cecR (HTH-type transcriptional dual regulator CecR) in Escherichia coli

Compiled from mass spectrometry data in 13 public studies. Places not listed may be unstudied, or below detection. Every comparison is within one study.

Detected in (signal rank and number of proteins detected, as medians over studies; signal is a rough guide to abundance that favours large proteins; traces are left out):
- cultured cells — #1400 of 2200 (9 studies, middle half 1300 to 1700)
- biofilm — #1600 of 2400 (1 study)

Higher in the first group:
- Escherichia coli BW25113 cells grown in Mueller Hinton broth, exponential phase; tolC ybjP double deletion vs wild type, exponential phase: 2.7-fold (n=3)
- Escherichia coli BW25113 cells grown in Mueller Hinton broth, stationary phase; tolC ybjP double deletion vs wild type, stationary phase: 2.1-fold (n=3)

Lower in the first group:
- Escherichia coli clinical strain MS14384 cells; human serum vs RPMI medium, 2 h: 7.8-fold (n=6)
- Escherichia coli K-12 MG1655 cells grown in MOPS glucose minimal medium; aerobic vs anaerobic growth, wild type: 1.8-fold (n=3)
- Escherichia coli ATCC 25922 grown to early stationary phase in Mueller-Hinton broth; nitroxoline-resistant mutant M7 vs wild type: 1.7-fold (n=4)

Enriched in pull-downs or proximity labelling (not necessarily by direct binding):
- soluble lysate of Escherichia coli on Ni-NTA columns; Resc4 pull-down vs column without bait: quantified only in Resc4 bait (n=2)